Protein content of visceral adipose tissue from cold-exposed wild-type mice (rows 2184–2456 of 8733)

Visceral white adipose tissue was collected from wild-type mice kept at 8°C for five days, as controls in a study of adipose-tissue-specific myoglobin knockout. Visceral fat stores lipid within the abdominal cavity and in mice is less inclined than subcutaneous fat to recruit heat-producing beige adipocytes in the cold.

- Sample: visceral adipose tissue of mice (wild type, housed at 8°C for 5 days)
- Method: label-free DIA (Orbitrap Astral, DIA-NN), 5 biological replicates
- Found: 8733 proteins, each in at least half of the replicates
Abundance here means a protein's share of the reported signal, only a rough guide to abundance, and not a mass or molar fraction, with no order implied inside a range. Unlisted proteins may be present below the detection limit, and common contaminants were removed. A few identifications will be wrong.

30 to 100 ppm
- Abhd11 – sn-1-specific diacylglycerol lipase ABHD11 [Q8K4F5]
- Acox3 – Peroxisomal acyl-coenzyme A oxidase 3 [Q9EPL9]
- Arfgef2 – Brefeldin A-inhibited guanine nucleotide-exchange protein 2 [A2A5R2]
- Arglu1 – Arginine and glutamate-rich protein 1 [Q3UL36]
- Arhgef1 – Rho guanine nucleotide exchange factor 1 [Q61210]
- Arpp19 – cAMP-regulated phosphoprotein 19 [P56212]
- Arxes1/Arxes2 – Adipocyte-related X-chromosome expressed sequence 1 [C0HK79]
- Asrgl1 – Isoaspartyl peptidase/L-asparaginase [Q8C0M9]
- Atp2b1 – Plasma membrane calcium-transporting ATPase 1 [G5E829]
- Bche – Cholinesterase [Q03311]
- Bckdk – Branched-chain alpha-ketoacid dehydrogenase kinase [O55028]
- C1qb – Complement C1q subcomponent subunit B [P14106]
- Cab39l – Calcium-binding protein 39-like [Q9DB16]
- Calm1/Calm2/Calm3 – Calmodulin-1 [P0DP26]
- Cars1 – Cysteine--tRNA ligase, cytoplasmic [Q9ER72]
- Casp3 – Caspase-3 [P70677]
- Cd55 – Complement decay-accelerating factor, GPI-anchored [Q61475]
- Cdk14 – Cyclin-dependent kinase 14 [O35495]
- Clpp – ATP-dependent Clp protease proteolytic subunit, mitochondrial [O88696]
- Cltb – Clathrin light chain B [Q6IRU5]
- Cmpk2 – UMP-CMP kinase 2, mitochondrial [Q3U5Q7]
- Cnrip1 – CB1 cannabinoid receptor-interacting protein 1 [Q5M8N0]
- Cog1 – Conserved oligomeric Golgi complex subunit 1 [Q9Z160]
- Copg2 – Coatomer subunit gamma-2 [Q9QXK3]
- Coro2a – Coronin-2A [Q8C0P5]
- Cpn1 – Carboxypeptidase N catalytic chain [Q9JJN5]
- Csf1r – Macrophage colony-stimulating factor 1 receptor [P09581]
- Ctnnb1 – Catenin beta-1 [Q02248]
- Ctsh – Pro-cathepsin H [P49935]
- Ddo – D-aspartate oxidase [Q922Z0]
- Dnm1 – Dynamin-1 [P39053]
- Dock7 – Dedicator of cytokinesis protein 7 [Q8R1A4]
- Dok2 – Docking protein 2 [O70469]
- Dpp7 – Dipeptidyl peptidase 2 [Q9ET22]
- Dtd2 – D-aminoacyl-tRNA deacylase 2 [Q8BHA3]
- Elmod2 – ELMO domain-containing protein 2 [Q8BGF6]
- Exoc1 – Exocyst complex component 1 [Q8R3S6]
- F11r – Junctional adhesion molecule A [O88792]
- F12 – Coagulation factor XII [Q80YC5]
- Fam114a1 – Protein Noxp20 [Q9D281]
- Fgf1 – Fibroblast growth factor 1 [P61148]
- Fggy – FGGY carbohydrate kinase domain-containing protein [A2AJL3]
- Fmr1 – Fragile X messenger ribonucleoprotein 1 [P35922]
- Gclc – Glutamate--cysteine ligase catalytic subunit [P97494]
- Gla – Alpha-galactosidase A [P51569]
- Gls – Glutaminase kidney isoform, mitochondrial [D3Z7P3]
- Golga3 – Golgin subfamily A member 3 [P55937]
- Gpam – Glycerol-3-phosphate acyltransferase 1, mitochondrial [Q61586]
- Gphn – Gephyrin [Q8BUV3]
- Gsdme – Gasdermin-E [Q9Z2D3]
- H2-Ab1 – H-2 class II histocompatibility antigen, A beta chain [P14483]
- Hcls1 – Hematopoietic lineage cell-specific protein [P49710]
- Hmox1 – Heme oxygenase 1 [P14901]
- Hsph1 – Heat shock protein 105 kDa [Q61699]
- Ints3 – Integrator complex subunit 3 [Q7TPD0]
- Itga5 – Integrin alpha-5 [P11688]
- Itgam – Integrin alpha-M [P05555]
- Kank2 – KN motif and ankyrin repeat domain-containing protein 2 [Q8BX02]
- Kank3 – KN motif and ankyrin repeat domain-containing protein 3 [Q9Z1P7]
- Lgmn – Legumain [O89017]
- Lman2l – VIP36-like protein [P59481]
- Lrrn4 – Leucine-rich repeat neuronal protein 4 [P59383]
- Lsm6 – U6 snRNA-associated Sm-like protein LSm6 [P62313]
- Lyrm4 – LYR motif-containing protein 4 [Q8K215]
- Map1a – Microtubule-associated protein 1A [Q9QYR6]
- Marchf5 – E3 ubiquitin-protein ligase MARCHF5 [Q3KNM2]
- Mb – Myoglobin [P04247]
- Mblac2 – Acyl-coenzyme A thioesterase MBLAC2 [Q8BL86]
- Me2 – NAD-dependent malic enzyme, mitochondrial [Q99KE1]
- Mical2 – [F-actin]-monooxygenase MICAL2 [Q8BML1]
- Micos10 – MICOS complex subunit Mic10 [Q7TNS2]
- Mogat1 – 2-acylglycerol O-acyltransferase 1 [Q91ZV4]
- Mrc2 – C-type mannose receptor 2 [Q64449]
- Mtnd4 – NADH-ubiquinone oxidoreductase chain 4 [P03911]
- Mvk – Mevalonate kinase [Q9R008]
- Mycbp2 – E3 ubiquitin-protein ligase MYCBP2 [Q7TPH6]
- Nedd4l – E3 ubiquitin-protein ligase NEDD4-like [Q8CFI0]
- Negr1 – Neuronal growth regulator 1 [Q80Z24]
- Nek7 – Serine/threonine-protein kinase Nek7 [Q9ES74]
- Nipsnap3b – Protein NipSnap homolog 3B [Q9CQE1]
- Nlrx1 – NLR family member X1 [Q3TL44]
- Nploc4 – Nuclear protein localization protein 4 homolog [P60670]
- Nudt12 – NAD-capped RNA hydrolase NUDT12 [Q9DCN1]
- Nup188 – Nucleoporin NUP188 [Q6ZQH8]
- Osbp – Oxysterol-binding protein 1 [Q3B7Z2]
- Osbpl8 – Oxysterol-binding protein-related protein 8 [B9EJ86]
- Ostc – Oligosaccharyltransferase complex subunit OSTC [Q78XF5]
- P01750 – Ig heavy chain V region 102
- P01843 – Ig lambda-1 chain C region
- P2ry6 – P2Y purinoceptor 6 [Q9ERK9]
- Pdap1 – 28 kDa heat- and acid-stable phosphoprotein [Q3UHX2]
- Pglyrp2 – N-acetylmuramoyl-L-alanine amidase [Q8VCS0]
- Pigt – GPI-anchor transamidase component PIGT [Q8BXQ2]
- Pik3ap1 – Phosphoinositide 3-kinase adapter protein 1 [Q9EQ32]
- Pip4k2a – Phosphatidylinositol 5-phosphate 4-kinase type-2 alpha [O70172]
- Plcg1 – 1-phosphatidylinositol 4,5-bisphosphate phosphodiesterase gamma-1 [Q62077]
- Plscr3 – Phospholipid scramblase 3 [Q9JIZ9]
- Poglut3 – Protein O-glucosyltransferase 3 [G5E897]
- Polr2h – DNA-directed RNA polymerases I, II, and III subunit RPABC3 [Q923G2]
- Ppfibp1 – Liprin-beta-1 [Q8C8U0]
- Psme3 – Proteasome activator complex subunit 3 [P61290]
- Ptpn12 – Tyrosine-protein phosphatase non-receptor type 12 [P35831]
- Rabgap1 – Rab GTPase-activating protein 1 [A2AWA9]
- Rcc1 – Regulator of chromosome condensation [Q8VE37]
- Rpl10 – Large ribosomal subunit protein uL16 [Q6ZWV3]
- Rpl32 – Large ribosomal subunit protein eL32 [P62911]
- Scfd2 – Sec1 family domain-containing protein 2 [Q8BTY8]
- Septin10 – Septin-10 [Q8C650]
- Septin4 – Septin-4 [P28661]
- Sgcb – Beta-sarcoglycan [P82349]
- Skic3 – Superkiller complex protein 3 [F8VPK0]
- Slc7a10 – Asc-type amino acid transporter 1 [P63115]
- Smpd2 – Sphingomyelin phosphodiesterase 2 [O70572]
- Smpdl3a – Cyclic GMP-AMP phosphodiesterase SMPDL3A [P70158]
- Snap23 – Synaptosomal-associated protein 23 [O09044]
- Sorbs2 – Sorbin and SH3 domain-containing protein 2 [Q3UTJ2]
- Sorbs3 – Vinexin [Q9R1Z8]
- Srsf5 – Serine/arginine-rich splicing factor 5 [O35326]
- Stat5a – Signal transducer and activator of transcription 5A [P42230]
- Strn – Striatin [O55106]
- Strn3 – Striatin-3 [Q9ERG2]
- Tap2 – Antigen peptide transporter 2 [P36371]
- Tbc1d15 – TBC1 domain family member 15 [Q9CXF4]
- Tbce – Tubulin-specific chaperone E [Q8CIV8]
- Thumpd3 – tRNA (guanine(6)-N(2))-methyltransferase THUMP3 [P97770]
- Thy1 – Thy-1 membrane glycoprotein [P01831]
- Tjp2 – Tight junction protein 2 [Q9Z0U1]
- Tmem120b – Transmembrane protein 120B [Q3TA38]
- Tmem30a – Cell cycle control protein 50A [Q8VEK0]
- Tmx1 – Thioredoxin-related transmembrane protein 1 [Q8VBT0]
- Tnfaip8 – Tumor necrosis factor alpha-induced protein 8 [Q921Z5]
- Tomm40 – Mitochondrial import receptor subunit TOM40 homolog [Q9QYA2]
- Trappc11 – Trafficking protein particle complex subunit 11 [B2RXC1]
- Trmt1 – tRNA (guanine(26)-N(2))-dimethyltransferase [Q3TX08]
- Tsg101 – Tumor susceptibility gene 101 protein [Q61187]
- Ttc39b – Tetratricopeptide repeat protein 39B [Q8BYY4]
- Uap1 – UDP-N-acetylhexosamine pyrophosphorylase [Q91YN5]
- Uba3 – NEDD8-activating enzyme E1 catalytic subunit [Q8C878]
- Uox – Uricase [P25688]
- Urod – Uroporphyrinogen decarboxylase [P70697]
- Use1 – Vesicle transport protein USE1 [Q9CQ56]
- Vcan – Versican core protein [Q62059]
- Wdfy3 – WD repeat and FYVE domain-containing protein 3 [Q6VNB8]
- Zfr – Zinc finger RNA-binding protein [O88532]

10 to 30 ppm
- Acbd3 – Golgi resident protein GCP60 [Q8BMP6]
- Acsl5 – Long-chain-fatty-acid--CoA ligase 5 [Q8JZR0]
- Adprh – ADP-ribosylhydrolase ARH1 [P54923]
- Agpat1 – 1-acyl-sn-glycerol-3-phosphate acyltransferase alpha [O35083]
- Aip – AH receptor-interacting protein [O08915]
- Amdhd2 – N-acetylglucosamine-6-phosphate deacetylase [Q8JZV7]
- Amz2 – Archaemetzincin-2 [Q400C8]
- Ankfy1 – Rabankyrin-5 [Q810B6]
- Ankrd17 – Ankyrin repeat domain-containing protein 17 [Q99NH0]
- Ano6 – Anoctamin-6 [Q6P9J9]
- Ap3s1 – AP-3 complex subunit sigma-1 [Q9DCR2]
- Aplp2 – Amyloid beta precursor like protein 2 [Q06335]
- Apob – Apolipoprotein B-100 [E9Q414]
- Arl2 – ADP-ribosylation factor-like protein 2 [Q9D0J4]
- Arrb1 – Beta-arrestin-1 [Q8BWG8]
- Aspscr1 – Tether containing UBX domain for GLUT4 [Q8VBT9]
- Ccdc25 – Coiled-coil domain-containing protein 25 [Q78PG9]
- Ccdc47 – PAT complex subunit CCDC47 [Q9D024]
- Ccdc6 – Coiled-coil domain-containing protein 6 [D3YZP9]
- Chd4 – Chromodomain-helicase-DNA-binding protein 4 [Q6PDQ2]
- Cisd3 – CDGSH iron-sulfur domain-containing protein 3, mitochondrial [B1AR13]
- Clta – Clathrin light chain A [O08585]
- Cmklr1 – Chemerin-like receptor 1 [P97468]
- Cnot1 – CCR4-NOT transcription complex subunit 1 [Q6ZQ08]
- Cog5 – Conserved oligomeric Golgi complex subunit 5 [Q8C0L8]
- Col1a2 – Collagen alpha-2(I) chain [Q01149]
- Colec12 – Collectin-12 [Q8K4Q8]
- Commd2 – COMM domain-containing protein 2 [Q8BXC6]
- Cox7a2 – Cytochrome c oxidase subunit 7A2, mitochondrial [P48771]
- Cst3 – Cystatin-C [P21460]
- Cul2 – Cullin-2 [Q9D4H8]
- Dbnl – Drebrin-like protein [Q62418]
- Dnajc11 – DnaJ homolog subfamily C member 11 [Q5U458]
- Dock9 – Dedicator of cytokinesis protein 9 [Q8BIK4]
- Dpep2 – Dipeptidase 2 [Q8C255]
- Eif5b – Eukaryotic translation initiation factor 5B [Q05D44]
- Eppk1 – Epiplakin [Q8R0W0]
- Exoc7 – Exocyst complex component 7 [O35250]
- Exoc8 – Exocyst complex component 8 [Q6PGF7]
- Fdxr – NADPH:adrenodoxin oxidoreductase, mitochondrial [Q61578]
- Fkbp9 – Peptidyl-prolyl cis-trans isomerase FKBP9 [Q9Z247]
- Fnbp1l – Formin-binding protein 1-like [Q8K012]
- Fnta – Protein farnesyltransferase/geranylgeranyltransferase type-1 subunit alpha [Q61239]
- Fyco1 – FYVE and coiled-coil domain-containing protein 1 [Q8VDC1]
- Gbp7 – Guanylate-binding protein 7 [Q91Z40]
- Git1 – ARF GTPase-activating protein GIT1 [Q68FF6]
- Gmds – GDP-mannose 4,6 dehydratase [Q8K0C9]
- Gng2 – Guanine nucleotide-binding protein G(I)/G(S)/G(O) subunit gamma-2 [P63213]
- Gnpda2 – Glucosamine-6-phosphate deaminase 2 [Q9CRC9]
- Gosr1 – Golgi SNAP receptor complex member 1 [O88630]
- Gpc4 – Glypican-4 [P51655]
- Gripap1 – GRIP1-associated protein 1 [Q8VD04]
- Gsk3b – Glycogen synthase kinase-3 beta [Q9WV60]
- Hectd3 – E3 ubiquitin-protein ligase HECTD3 [Q3U487]
- Herc4 – Probable E3 ubiquitin-protein ligase HERC4 [Q6PAV2]
- Hmga1 – High mobility group protein HMG-I/HMG-Y [P17095]
- Hpcal1 – Hippocalcin-like protein 1 [P62748]
- Hpgds – Hematopoietic prostaglandin D synthase [Q9JHF7]
- Ifi205a – Interferon-activable protein 205-A [Q8CGE8]
- Ilf3 – Interleukin enhancer-binding factor 3 [Q9Z1X4]
- Inpp5a – Inositol polyphosphate-5-phosphatase A [Q7TNC9]
- Inpp5d – Phosphatidylinositol 3,4,5-trisphosphate 5-phosphatase 1 [Q9ES52]
- Ipo4 – Importin-4 [Q8VI75]
- Isg15 – Ubiquitin-like protein ISG15 [Q64339]
- Itgav – Integrin alpha-V [P43406]
- Itih3 – Inter-alpha-trypsin inhibitor heavy chain H3 [Q61704]
- Lgals12 – Galectin-12 [Q91VD1]
- Man2b1 – Lysosomal alpha-mannosidase [O09159]
- Map1s – Microtubule-associated protein 1S [Q8C052]
- Memo1 – Protein MEMO1 [Q91VH6]
- Mettl9 – Protein-L-histidine N-pros-methyltransferase [Q9EPL4]
- Mfsd10 – Major facilitator superfamily domain-containing protein 10 [Q9D2V8]
- Micos13 – MICOS complex subunit MIC13 [Q8R404]
- Mt-Cyb – Cytochrome b [P00158]
- Mtarc1 – Mitochondrial amidoxime-reducing component 1 [Q9CW42]
- Mtnd5 – NADH-ubiquinone oxidoreductase chain 5 [P03921]
- Mtx1 – Metaxin-1 [P47802]
- Nae1 – NEDD8-activating enzyme E1 regulatory subunit [Q8VBW6]
- Napg – Gamma-soluble NSF attachment protein [Q9CWZ7]
- Nmral1 – NmrA-like family domain-containing protein 1 [Q8K2T1]
- Npepl1 – Probable aminopeptidase NPEPL1 [Q6NSR8]
- Nub1 – NEDD8 ultimate buster 1 [P54729]
- Nudt2 – Bis(5'-nucleosyl)-tetraphosphatase [asymmetrical] [P56380]
- Nxt2 – NTF2-related export protein 2 [Q3UNA4]
- Ormdl3 – ORM1-like protein 3 [Q9CPZ6]
- P2rx4 – P2X purinoceptor 4 [Q9JJX6]
- P3h1 – Prolyl 3-hydroxylase 1 [Q3V1T4]
- Paqr9 – Membrane progesterone receptor epsilon [Q6TCG2]
- Parp14 – Protein mono-ADP-ribosyltransferase PARP14 [Q2EMV9]
- Pgrmc1 – Membrane-associated progesterone receptor component 1 [O55022]
- Phpt1 – 14 kDa phosphohistidine phosphatase [Q9DAK9]
- Ppcs – Phosphopantothenate--cysteine ligase [Q8VDG5]
- Ppm1b – Protein phosphatase 1B [P36993]
- Psmb9 – Proteasome subunit beta type-9 [P28076]
- Ptcd2 – Pentatricopeptide repeat-containing protein 2, mitochondrial [Q8R3K3]
- Ptgis – Prostacyclin synthase [O35074]
- Ptk2b – Protein-tyrosine kinase 2-beta [Q9QVP9]
- Rac2 – Ras-related C3 botulinum toxin substrate 2 [Q05144]
- Retsat – All-trans-retinol 13,14-reductase [Q64FW2]
- Rhot1 – Mitochondrial Rho GTPase 1 [Q8BG51]
- Rnase4 – Ribonuclease 4 [Q9JJH1]
- Rock1 – Rho-associated protein kinase 1 [P70335]
- Rp2 – Protein XRP2 [Q9EPK2]
- Rpe – Ribulose-phosphate 3-epimerase [Q8VEE0]
- Rpl22l1 – Ribosomal protein eL22-like 1 [Q9D7S7]
- Sat2 – Thialysine N-epsilon-acetyltransferase [Q6P8J2]
- Scarb1 – Scavenger receptor class B member 1 [Q61009]
- Sdf2l1 – Stromal cell-derived factor 2-like protein 1 [Q9ESP1]
- Sidt2 – SID1 transmembrane family member 2 [Q8CIF6]
- Slc25a12 – Electrogenic aspartate/glutamate antiporter SLC25A12, mitochondrial [Q8BH59]
- Smarcd2 – SWI/SNF-related matrix-associated actin-dependent regulator of chromatin subfamily D member 2 [Q99JR8]
- Smc3 – Structural maintenance of chromosomes protein 3 [Q9CW03]
- Snap47 – Synaptosomal-associated protein 47 [Q8R570]
- Snx4 – Sorting nexin-4 [Q91YJ2]
- Srprb – Signal recognition particle receptor subunit beta [P47758]
- Srrt – Serrate RNA effector molecule homolog [Q99MR6]
- Sumo1 – Small ubiquitin-related modifier 1 [P63166]
- Sun2 – SUN domain-containing protein 2 [Q8BJS4]
- Surf1 – Surfeit locus protein 1 [P09925]
- Tbc1d25 – TBC1 domain family member 25 [A1A5B6]
- Tmf1 – TATA element modulatory factor [B9EKI3]
- Tns2 – Tensin-2 [Q8CGB6]
- Trappc13 – Trafficking protein particle complex subunit 13 [Q3TIR1]
- Ubtf – Nucleolar transcription factor 1 [P25976]
- Uck1 – Uridine-cytidine kinase 1 [P52623]
- Umps – Uridine 5'-monophosphate synthase [P13439]
- Vps41 – Vacuolar protein sorting-associated protein 41 homolog [Q5KU39]
- Wdr11 – WD repeat-containing protein 11 [Q8K1X1]
- Xrcc5 – X-ray repair cross-complementing protein 5 [P27641]